Homo sapiens B7Z6Q6 – Kinesin-like protein

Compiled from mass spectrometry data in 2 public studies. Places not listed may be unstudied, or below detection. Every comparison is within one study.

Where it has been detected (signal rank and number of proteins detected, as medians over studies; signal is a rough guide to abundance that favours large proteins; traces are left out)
• SEM cells: #710 of 8100 (1 study)
• Mast97 cells: #2000 of 8700 (1 study)
• KCNR cells: #2100 of 8700 (1 study)
• MAST109 cells: #2700 of 8700 (1 study)